== Sus scrofa Guanine nucleotide-binding protein subunit gamma (GNG7) ==

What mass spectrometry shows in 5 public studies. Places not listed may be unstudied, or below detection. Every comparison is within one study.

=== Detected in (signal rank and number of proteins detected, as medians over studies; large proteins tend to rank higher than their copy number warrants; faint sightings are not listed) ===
- caudate nucleus — no. 360 of 5100 (1 study)
- cerebral cortex — no. 1100 of 4600 (1 study)
- heart — no. 1300 of 2400 (1 study)
- longissimus dorsi muscle — no. 3100 of 5100 (1 study)

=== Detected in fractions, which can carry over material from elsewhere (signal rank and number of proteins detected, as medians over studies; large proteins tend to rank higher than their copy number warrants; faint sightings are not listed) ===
- gastric parietal cells, tubulovesicles — no. 260 of 2400 (1 study)
- gastric parietal cells, stimulation-associated vesicles — no. 320 of 2400 (1 study)

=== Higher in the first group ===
- backfat of Ningxiang barrow pigs | 240 days vs 60 days of age | 1.8× (n=3)
- backfat of Ningxiang barrow pigs | 360 days vs 60 days of age | 1.8× (n=3)
- longissimus dorsi muscle of large-body Lijiang pigs | 6 months vs 0 months old, large-body Lijiang pigs | 1.9× (n=3)
- longissimus dorsi muscle of small-body Lijiang pigs | 6 months vs 0 months old, small-body Lijiang pigs | 1.6× (n=3)